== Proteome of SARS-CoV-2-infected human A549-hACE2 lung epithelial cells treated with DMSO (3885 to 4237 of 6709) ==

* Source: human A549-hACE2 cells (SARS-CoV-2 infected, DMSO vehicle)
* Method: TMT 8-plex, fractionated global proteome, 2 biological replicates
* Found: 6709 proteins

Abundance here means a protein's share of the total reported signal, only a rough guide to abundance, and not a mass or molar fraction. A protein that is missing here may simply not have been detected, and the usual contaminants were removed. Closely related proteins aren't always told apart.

Phosphoribosyltransferase domain-containing protein 1 (PRTFDC1): 48 ppm; Protein S100-A3 (S100A3): 48 ppm; Ubiquilin-2 (UBQLN2): 48 ppm; Cystine/glutamate transporter (SLC7A11): 48 ppm; Hepatitis A virus cellular receptor 1 (HAVCR1): 48 ppm; Dolichyl-diphosphooligosaccharide--protein glycosyltransferase subunit TUSC3 (TUSC3): 48 ppm; Eukaryotic peptide chain release factor GTP-binding subunit ERF3B (GSPT2): 48 ppm; WD repeat-containing protein 70 (WDR70): 48 ppm; DNA-directed RNA polymerase III subunit RPC2 (POLR3B): 48 ppm; Polycomb protein SUZ12 (SUZ12): 47 ppm.
Pleckstrin homology domain-containing family G member 3 (PLEKHG3): 47 ppm; Transcriptional enhancer factor TEF-1 (TEAD1/TEAD4/TEAD3): 47 ppm; N-acetylgalactosamine-6-sulfatase (GALNS): 47 ppm; Phospholipid scramblase 1 (PLSCR1): 47 ppm; Cytotoxic granule associated RNA binding protein TIA1 (TIA1): 47 ppm; Argininosuccinate lyase (ASL): 47 ppm; Serine/threonine-protein kinase 26 (STK26): 47 ppm; Monocarboxylate transporter 1 (SLC16A1): 47 ppm; Kinetochore protein Spc25 (SPC25): 47 ppm; MOB kinase activator 1B (MOB1B/MOB1A): 47 ppm.
Ribosome-releasing factor 2, mitochondrial (GFM2): 47 ppm; Protein jagged-1 (JAG1): 47 ppm; Adrenodoxin, mitochondrial (FDX1): 47 ppm; Protein transport protein Sec61 subunit beta (SEC61B): 47 ppm; Zinc finger MYND domain-containing protein 11 (ZMYND11): 47 ppm; Tumor necrosis factor receptor superfamily member 1A (TNFRSF1A): 47 ppm; Cilia- and flagella-associated protein 298 (CFAP298): 47 ppm; Alpha-internexin (INA): 47 ppm; Solute carrier family 35 member F6 (SLC35F6): 47 ppm; Calpain-7 (CAPN7): 47 ppm.
Pseudouridylate synthase RPUSD2 (RPUSD2): 47 ppm; Ras-related protein Rab-5A (RAB5A): 47 ppm; Uroporphyrinogen-III synthase (Mgu): 47 ppm; Translocating chain-associated membrane protein 1 (TRAM1): 47 ppm; Queuine tRNA-ribosyltransferase catalytic subunit 1 (QTRT1): 47 ppm; Epithelial membrane protein 3 (EMP3): 47 ppm; Anion exchange protein (SLC4A7): 47 ppm; Protein Aster-B (GRAMD1B): 47 ppm; Oligosaccharyltransferase complex subunit OSTC (OSTC): 47 ppm; Pseudouridylate synthase RPUSD4, mitochondrial (RPUSD4): 47 ppm.
Histone-lysine N-methyltransferase EHMT2 (EHMT2): 47 ppm; RNA exonuclease 4 (REXO4): 47 ppm; Ubiquitin-conjugating enzyme E2 D3 (UBE2D3): 47 ppm; COMM domain-containing protein 6 (COMMD6): 46 ppm; E3 ubiquitin-protein ligase UBR1 (UBR1): 46 ppm; Polypyrimidine tract-binding protein 3 (PTBP3): 46 ppm; Solute carrier family 23 member 2 (SLC23A2): 46 ppm; Histone-lysine N-methyltransferase SETDB1 (SETDB1): 46 ppm; Phytanoyl-CoA dioxygenase, peroxisomal (PHYH): 46 ppm; Receptor-interacting serine/threonine-protein kinase 2 (RIPK2): 46 ppm.
Glutathione peroxidase 2 (GPX2): 46 ppm; DNA damage-binding protein 2 (DDB2): 46 ppm; Mitochondrial ubiquitin ligase activator of NFKB 1 (MUL1): 46 ppm; Small ribosomal subunit protein bS1m (MRPS28): 46 ppm; E3 ubiquitin-protein ligase TRIM65 (TRIM65): 46 ppm; Histone deacetylase complex subunit SAP30 (SAP30): 46 ppm; E3 SUMO-protein ligase ZBED1 (ZBED1): 46 ppm; Translocon-associated protein subunit delta (SSR4): 46 ppm; Periplakin (PPL): 46 ppm; ETS-related transcription factor Elf-3 (ELF3): 46 ppm.
STING ER exit protein (STEEP1): 46 ppm; Telomeric repeat-binding factor 2 (TERF2): 46 ppm; Nostrin (NOSTRIN): 46 ppm; DNA primase large subunit (PRIM2): 46 ppm; E3 ubiquitin-protein ligase MYCBP2 (MYCBP2): 46 ppm; Small COPII coat GTPase SAR1B (SAR1B): 46 ppm; FERM, ARHGEF and pleckstrin domain-containing protein 1 (FARP1): 46 ppm; NADH dehydrogenase [ubiquinone] 1 beta subcomplex subunit 7 (NDUFB7): 46 ppm; Inositol-3-phosphate synthase 1 (ISYNA1): 46 ppm; Replication protein A 14 kDa subunit (RPA3): 46 ppm.
Transmembrane protein 11, mitochondrial (TMEM11): 46 ppm; Dr1-associated corepressor (DRAP1): 46 ppm; Ribonucleoside-diphosphate reductase subunit M2 B (RRM2B): 46 ppm; WD repeat and FYVE domain-containing protein 3 (WDFY3): 46 ppm; Tumor necrosis factor receptor superfamily member 10B (TNFRSF10B): 46 ppm; NADH dehydrogenase [ubiquinone] 1 alpha subcomplex assembly factor 3 (NDUFAF3): 46 ppm; ADP-ribosyl cyclase/cyclic ADP-ribose hydrolase 1 (CD38): 46 ppm; Lysophospholipid acyltransferase 5 (LPCAT3): 46 ppm; Alpha-1,6-mannosyl-glycoprotein 2-beta-N-acetylglucosaminyltransferase (MGAT2): 46 ppm; Lipase maturation factor 2 (LMF2): 46 ppm.
CCR4-NOT transcription complex subunit 4 (CNOT4): 46 ppm; Ceramide synthase 6 (CERS6): 46 ppm; Transcription intermediary factor 1-alpha (TRIM24): 46 ppm; Glutathione S-transferase Mu 3 (GSTM3): 46 ppm; GH3 domain-containing protein (GHDC): 46 ppm; F-BAR domain only protein 2 (FCHO2): 46 ppm; ATPase WRNIP1 (WRNIP1): 46 ppm; Histone acetyltransferase KAT7 (KAT7): 46 ppm; Bridge-like lipid transfer protein family member 3B (BLTP3B): 45 ppm; Serine/threonine-protein phosphatase 2A 65 kDa regulatory subunit A beta isoform (PPP2R1B): 45 ppm.
Receptor tyrosine-protein kinase erbB-2 (ERBB2): 45 ppm; Large ribosomal subunit protein bL20m (MRPL20): 45 ppm; Probable ATP-dependent RNA helicase DDX52 (DDX52): 45 ppm; Peptidyl-prolyl cis-trans isomerase C (PPIC): 45 ppm; ADP-ribose glycohydrolase OARD1 (OARD1): 45 ppm; Urokinase-type plasminogen activator (PLAU): 45 ppm; cAMP-dependent protein kinase catalytic subunit beta (PRKACB): 45 ppm; COMM domain-containing protein 8 (COMMD8): 45 ppm; PDZ and LIM domain protein 2 (PDLIM2): 45 ppm; Ceramide synthase 2 (CERS2): 45 ppm.
Receptor-type tyrosine-protein phosphatase S (PTPRS): 45 ppm; Phosphatidate phosphatase LPIN1 (LPIN1/LPIN2): 45 ppm; 5'(3')-deoxyribonucleotidase, cytosolic type (NT5C): 45 ppm; Programmed cell death protein 2-like (PDCD2L): 45 ppm; Cell adhesion molecule 1 (CADM1): 45 ppm; Signal peptidase complex subunit 3 (SPCS3): 45 ppm; R3H and coiled-coil domain-containing protein 1 (R3HCC1): 45 ppm; Transcription termination factor 3, mitochondrial (MTERF3): 45 ppm; C-terminal-binding protein 1 (CTBP1): 45 ppm; Casein kinase I isoform gamma-3 (CSNK1G3): 45 ppm.
General transcription and DNA repair factor IIH helicase subunit XPD (ERCC2): 45 ppm; Vesicle transport through interaction with t-SNAREs homolog 1A (VTI1A): 45 ppm; Short-chain specific acyl-CoA dehydrogenase, mitochondrial (ACADS): 45 ppm; 7-methylguanosine phosphate-specific 5'-nucleotidase (NT5C3B): 45 ppm; NADPH-dependent 3-demethoxyubiquinone 3-hydroxylase, mitochondrial (COQ7): 45 ppm; Serine/threonine-protein kinase RIO1 (RIOK1): 45 ppm; Anaphase-promoting complex subunit 5 (ANAPC5): 45 ppm; Unconventional myosin-Vc (MYO5C): 45 ppm; UPF0711 protein C18orf21 (C18orf21): 45 ppm; Protoporphyrinogen oxidase (PPOX): 45 ppm.
E3 ubiquitin-protein ligase RAD18 (RAD18): 45 ppm; Death-associated protein kinase 3 (DAPK3): 45 ppm; BTB/POZ domain-containing protein KCTD15 (KCTD15): 45 ppm; E3 ubiquitin-protein ligase ARIH2 (ARIH2): 45 ppm; RNA-binding protein 45 (RBM45): 45 ppm; Ras-related protein Rab-8B (RAB8B): 45 ppm; Wings apart-like protein homolog (WAPL): 45 ppm; Integrator complex subunit 2 (INTS2): 45 ppm; Pleckstrin homology domain-containing family A member 6 (PLEKHA6): 45 ppm; DNA/RNA-binding protein KIN17 (KIN): 45 ppm.
Rab GTPase-activating protein 1-like (RABGAP1L): 45 ppm; Neurochondrin (NCDN): 45 ppm; Isovaleryl-CoA dehydrogenase, mitochondrial (IVD): 45 ppm; tRNA (34-2'-O)-methyltransferase regulator WDR6 (WDR6): 45 ppm; Leukocyte receptor cluster member 8 (LENG8): 45 ppm; F-box/LRR-repeat protein 18 (FBXL18): 45 ppm; tRNA-splicing endonuclease subunit Sen2 (TSEN2): 45 ppm; TRPM8 channel-associated factor 1 (TCAF1): 45 ppm; Uncharacterized protein CXorf38 (CXorf38): 44 ppm; DnaJ homolog subfamily C member 21 (DNAJC21): 44 ppm.
Dickkopf-related protein 1 (DKK1): 44 ppm; Synaptopodin-2 (SYNPO2): 44 ppm; Nonsense-mediated mRNA decay factor SMG9 (SMG9): 44 ppm; Liprin-beta-2 (PPFIBP2): 44 ppm; RNA polymerase-associated protein LEO1 (LEO1): 44 ppm; UDP-N-acetylhexosamine pyrophosphorylase-like protein 1 (UAP1L1): 44 ppm; TBC1 domain family member 17 (TBC1D17): 44 ppm; Quinone oxidoreductase-like protein 1 (CRYZL1): 44 ppm; Copine-8 (CPNE8): 44 ppm; DNA repair protein complementing XP-C cells (XPC): 44 ppm.
serine--tRNA ligase (M0R2C6): 44 ppm; V-type proton ATPase 116 kDa subunit a 2 (ATP6V0A2): 44 ppm; Acyl-coenzyme A thioesterase THEM4 (THEM4): 44 ppm; Lysophospholipid acyltransferase LPCAT4 (LPCAT4): 44 ppm; Frataxin, mitochondrial (FXN): 44 ppm; Interleukin-6 receptor subunit beta (IL6ST): 44 ppm; Tyrosine-protein kinase Lyn (LYN): 44 ppm; Ras-related protein Rab-23 (RAB23): 44 ppm; Ubiquitin-conjugating enzyme E2 C (UBE2C): 44 ppm; Autophagy-related protein 9A (ATG9A): 44 ppm.
STE20/SPS1-related proline-alanine-rich protein kinase (STK39): 44 ppm; Protein CLEC16A (CLEC16A): 44 ppm; Dehydrogenase/reductase SDR family member 1 (DHRS1): 44 ppm; Nuclear envelope pore membrane protein POM 121 (POM121): 44 ppm; Secretory carrier-associated membrane protein 2 (SCAMP2): 44 ppm; MICOS complex subunit MIC13 (MICOS13): 44 ppm; Glycosaminoglycan xylosylkinase (FAM20B): 44 ppm; Eukaryotic elongation factor 2 kinase (EEF2K): 44 ppm; Probable arginine--tRNA ligase, mitochondrial (RARS2): 44 ppm; Sorting nexin-15 (SNX15): 44 ppm.
Glutathione peroxidase 1 (GPX1): 44 ppm; Large ribosomal subunit protein mL63 (MRPL57): 44 ppm; Interferon-induced protein with tetratricopeptide repeats 5 (IFIT5): 44 ppm; Nucleoporin NDC1 (NDC1): 44 ppm; Metal cation symporter ZIP14 (SLC39A14): 44 ppm; Transient receptor potential cation channel subfamily M member 4 (TRPM4): 44 ppm; Condensin-2 complex subunit G2 (NCAPG2): 44 ppm; Putative divalent cation/proton antiporter TMEM165 (TMEM165): 44 ppm; Isoaspartyl peptidase/L-asparaginase (ASRGL1): 44 ppm; N-acylneuraminate-9-phosphatase (NANP): 44 ppm.
Ubiquitin-conjugating enzyme E2 H (UBE2H): 44 ppm; Gap junction alpha-1 protein (GJA1): 44 ppm; Guanidino acid hydrolase, mitochondrial (AGMAT): 44 ppm; DENN domain-containing protein 10 (DENND10/DENND10P1): 43 ppm; Glycerol kinase 3 (GK3/GK): 43 ppm; Procollagen-lysine,2-oxoglutarate 5-dioxygenase 1 (PLOD1): 43 ppm; Latexin (LXN): 43 ppm; EPM2A-interacting protein 1 (EPM2AIP1): 43 ppm; Prolyl 3-hydroxylase 2 (P3H2): 43 ppm; Alpha-1,3/1,6-mannosyltransferase ALG2 (ALG2): 43 ppm.
Plexin-A1 (PLXNA1): 43 ppm; BLOC-1-related complex subunit 6 (BORCS6): 43 ppm; Sorting nexin-18 (SNX18): 43 ppm; H/ACA ribonucleoprotein complex subunit 2 (NHP2): 43 ppm; tRNA (guanine-N(7)-)-methyltransferase non-catalytic subunit WDR4 (WDR4): 43 ppm; RNA guanine-N7 methyltransferase activating subunit (RAMAC/RAMACL): 43 ppm; Diphosphoinositol polyphosphate phosphohydrolase 1 (NUDT3): 43 ppm; Optic atrophy 3 protein (OPA3): 43 ppm; Conserved oligomeric Golgi complex subunit 6 (COG6): 43 ppm; Protein KIBRA (WWC1): 43 ppm.
1-phosphatidylinositol 4,5-bisphosphate phosphodiesterase beta-4 (PLCB4): 43 ppm; Serine incorporator 3 (SERINC3): 43 ppm; LysM and putative peptidoglycan-binding domain-containing protein 2 (LYSMD2): 43 ppm; Zinc finger protein 384 (ZNF384): 43 ppm; Steroid receptor RNA activator 1 (SRA1): 43 ppm; E3 ubiquitin-protein ligase TRIM56 (TRIM56): 43 ppm; Bromodomain adjacent to zinc finger domain protein 1A (BAZ1A): 43 ppm; Tensin-1 (TNS1): 43 ppm; Ras-related protein Rab-4B (RAB4B): 43 ppm; SUN domain-containing protein 2 (SUN2): 43 ppm.
5'-nucleotidase domain-containing protein 2 (NT5DC2): 43 ppm; 5-cytosine rRNA methyltransferase NSUN4 (NSUN4): 43 ppm; Glycosyltransferase 8 domain-containing protein 1 (GLT8D1): 43 ppm; Mesoderm induction early response protein 1 (MIER1): 43 ppm; NFX1-type zinc finger-containing protein 1 (ZNFX1): 43 ppm; Vacuolar protein sorting-associated protein 37A (VPS37A): 43 ppm; Calcium load-activated calcium channel (TMCO1): 43 ppm; Ubiquitin-conjugating enzyme E2 T (UBE2T): 43 ppm; Glucosamine-6-phosphate deaminase 2 (GNPDA2): 43 ppm; G protein-coupled receptor kinase 6 (GRK6): 43 ppm.
DmX-like protein 2 (DMXL2): 43 ppm; Chitinase domain-containing protein 1 (CHID1): 43 ppm; Mitochondrial import receptor subunit TOM5 homolog (TOMM5): 43 ppm; Small ribosomal subunit protein uS14m (MRPS14): 43 ppm; Type-1 angiotensin II receptor-associated protein (AGTRAP): 43 ppm; Signal transducer and activator of transcription 2 (STAT2): 43 ppm; Protein odr-4 homolog (ODR4): 43 ppm; Beta-adrenergic receptor kinase 1 (GRK2): 43 ppm; Fucose-1-phosphate guanylyltransferase (FPGT): 43 ppm; TGF-beta-activated kinase 1 and MAP3K7-binding protein 1 (TAB1): 42 ppm.
Protein furry homolog-like (FRYL): 42 ppm; Large ribosomal subunit protein uL23m (MRPL23): 42 ppm; Protein-tyrosine kinase 2-beta (PTK2B): 42 ppm; ADP-ribosylation factor-like protein 6-interacting protein 4 (ARL6IP4): 42 ppm; Zinc finger protein 318 (ZNF318): 42 ppm; Vacuolar fusion protein CCZ1 homolog B (CCZ1B/CCZ1): 42 ppm; Epidermal growth factor receptor kinase substrate 8-like protein 3 (EPS8L3): 42 ppm; HLA class I histocompatibility antigen, A alpha chain (HLA-A): 42 ppm; Exosome complex component RRP46 (EXOSC5): 42 ppm; Protein MEMO1 (MEMO1): 42 ppm.
Methylosome subunit pICln (CLNS1A): 42 ppm; Ubiquinone biosynthesis monooxygenase COQ6, mitochondrial (COQ6): 42 ppm; ATP synthase mitochondrial F1 complex assembly factor 1 (ATPAF1): 42 ppm; rRNA methyltransferase 3, mitochondrial (MRM3): 42 ppm; Small ribosomal subunit protein mS37 (CHCHD1): 42 ppm; Pleckstrin homology domain-containing family A member 1 (PLEKHA1): 42 ppm; SHC SH2 domain-binding protein 1 (SHCBP1): 42 ppm; Caspase-6 (CASP6): 42 ppm; Oxysterol-binding protein-related protein 11 (OSBPL11): 42 ppm; Antileukoproteinase (SLPI): 42 ppm.
Something about silencing protein 10 (UTP3): 42 ppm; RISC-loading complex subunit TARBP2 (TARBP2): 42 ppm; Mannosyl-oligosaccharide 1,2-alpha-mannosidase IB (MAN1A2): 42 ppm; Eukaryotic translation initiation factor 4E type 2 (EIF4E2): 42 ppm; Queuine tRNA-ribosyltransferase accessory subunit 2 (QTRT2): 42 ppm; TRAF family member-associated NF-kappa-B activator (TANK): 42 ppm; 2-5A-dependent ribonuclease (RNASEL): 42 ppm; Anaphase-promoting complex subunit 2 (ANAPC2): 42 ppm; Golgi phosphoprotein 3-like (GOLPH3L): 42 ppm; Heparan sulfate 2-O-sulfotransferase 1 (HS2ST1): 42 ppm.
Inositol polyphosphate 1-phosphatase (INPP1): 42 ppm; Alpha-mannosidase 2C1 (MAN2C1): 42 ppm; Cytosolic iron-sulfur assembly component 2A (CIAO2A): 42 ppm; Geranylgeranyl transferase type-2 subunit beta (RABGGTB): 42 ppm; Nuclear receptor coactivator 3 (NCOA3): 42 ppm; Tapasin (TAPBP): 41 ppm; Bromodomain-containing protein 3 (BRD3): 41 ppm; Nuclear factor 1 A-type (NFIA): 41 ppm; Cytochrome b-c1 complex subunit 9 (UQCR10): 41 ppm; Periphilin-1 (PPHLN1): 41 ppm.
Vesicle-associated membrane protein 8 (VAMP8): 41 ppm; Retinoic acid receptor RXR-beta (RXRB): 41 ppm; Probable tRNA(His) guanylyltransferase (THG1L): 41 ppm; Mediator of RNA polymerase II transcription subunit 23 (MED23): 41 ppm; Nuclease EXOG, mitochondrial (EXOG): 41 ppm; HAUS augmin-like complex subunit 2 (HAUS2): 41 ppm; Very long chain fatty acid elongase 5 (ELOVL5): 41 ppm; Kelch domain-containing protein 4 (KLHDC4): 41 ppm; Nuclear ubiquitous casein and cyclin-dependent kinase substrate 1 (NUCKS1): 41 ppm; Tetratricopeptide repeat protein 5 (TTC5): 41 ppm.
V-type proton ATPase subunit F (ATP6V1F): 41 ppm; UPF0235 protein C15orf40 (C15orf40): 41 ppm; Glutathione-specific gamma-glutamylcyclotransferase 2 (CHAC2): 41 ppm; Beta-1,4-glucuronyltransferase 1 (B4GAT1): 41 ppm; Phostensin (PPP1R18): 41 ppm; Costars family protein ABRACL (ABRACL): 41 ppm; Triple functional domain protein (TRIO): 41 ppm; 2-aminoethanethiol dioxygenase (ADO): 41 ppm; Iron-sulfur cluster assembly factor IBA57, mitochondrial (IBA57): 41 ppm; Histone-lysine N-methyltransferase EZH2 (EZH2): 41 ppm.
E3 ubiquitin-protein ligase RNF181 (RNF181): 41 ppm; Serine/threonine-protein phosphatase 4 regulatory subunit 3B (PPP4R3B): 41 ppm; Inositol polyphosphate 5-phosphatase K (INPP5K): 41 ppm; 2-iminobutanoate/2-iminopropanoate deaminase (RIDA): 41 ppm; Regulator of microtubule dynamics protein 1 (RMDN1): 41 ppm; Protein AAR2 homolog (AAR2): 41 ppm; Myomegalin (PDE4DIP): 40 ppm; Pyridoxine-5'-phosphate oxidase (PNPO): 40 ppm; Fibulin-1 (FBLN1): 40 ppm; Probable ribosome biogenesis protein RLP24 (RSL24D1): 40 ppm.
Probable ATP-dependent RNA helicase DHX35 (DHX35): 40 ppm; RAF proto-oncogene serine/threonine-protein kinase (RAF1): 40 ppm; Glutaryl-CoA dehydrogenase, mitochondrial (GCDH): 40 ppm; Zinc finger protein 800 (ZNF800): 40 ppm; Leucine-rich repeat-containing protein 14 (LRRC14): 40 ppm; Cyclin-K (CCNK): 40 ppm; Protein phosphatase 1H (PPM1H): 40 ppm; E3 ubiquitin-protein ligase RING2 (RNF2): 40 ppm; Serine/threonine-protein phosphatase 2B catalytic subunit beta isoform (PPP3CB): 40 ppm; MARCKS-related protein (MARCKSL1): 40 ppm.
TBC1 domain family member 4 (TBC1D4): 40 ppm; Protein Niban 1 (NIBAN1): 40 ppm; Trafficking protein particle complex subunit 3 (TRAPPC3): 40 ppm; Cytochrome c oxidase subunit 7B, mitochondrial (COX7B): 40 ppm; Pre-rRNA-processing protein TSR2 homolog (TSR2): 40 ppm; Plasma membrane calcium-transporting ATPase 4 (ATP2B4): 40 ppm; Vacuolar protein sorting-associated protein 41 homolog (VPS41): 40 ppm; Death-associated protein 1 (DAP): 40 ppm; BPTF-associated chromatin complex component 1 (BACC1): 40 ppm; Contactin-associated protein-like 3B (CNTNAP3B): 40 ppm.
Telomerase RNA component interacting RNase (TRIR): 40 ppm; Epimerase family protein SDR39U1 (SDR39U1): 40 ppm; Nidogen-2 (NID2): 40 ppm; Serine/threonine-protein phosphatase 2A catalytic subunit beta isoform (PPP2CB): 40 ppm; Transcription initiation factor TFIID subunit 9B (TAF9B): 40 ppm; Vesicle transport protein USE1 (USE1): 40 ppm; Peroxisomal membrane protein PEX14 (PEX14): 40 ppm; Nucleolar complex protein 4 homolog (NOC4L): 40 ppm; Mth938 domain-containing protein (AAMDC): 40 ppm; rRNA methyltransferase 1, mitochondrial (MRM1): 40 ppm.
E3 ubiquitin-protein ligase RNF113A (RNF113A): 40 ppm; CUE domain-containing protein 2 (CUEDC2): 40 ppm; Telomerase-binding protein EST1A (SMG6): 40 ppm; Protein-L-histidine N-pros-methyltransferase (METTL9): 40 ppm; Filamin-binding LIM protein 1 (FBLIM1): 40 ppm; Mitochondrial fission process protein 1 (MTFP1): 40 ppm; NEDD4 family-interacting protein 1 (NDFIP1): 40 ppm; Hyaluronan mediated motility receptor (HMMR): 40 ppm; Cytochrome c oxidase assembly factor 7 (COA7): 40 ppm; Muskelin (MKLN1): 40 ppm.
Splicing factor, suppressor of white-apricot homolog (SFSWAP): 40 ppm; Merlin (NF2): 40 ppm; E3 ubiquitin-protein ligase RING1 (RING1): 40 ppm; Protein unc-13 homolog B (UNC13B): 40 ppm; Exocyst complex component 6B (EXOC6B): 40 ppm; N-alpha-acetyltransferase 20 (NAA20): 40 ppm; H(+)/Cl(-) exchange transporter 7 (CLCN7): 40 ppm; Metastasis-associated protein MTA3 (MTA3): 40 ppm; Protein FAM234A (FAM234A): 40 ppm; Kinesin-like protein KIF22 (KIF22): 40 ppm.
ATP-dependent RNA helicase DHX33 (DHX33): 40 ppm; BolA-like protein 1 (BOLA1): 39 ppm; E3 ubiquitin-protein transferase MAEA (MAEA): 39 ppm.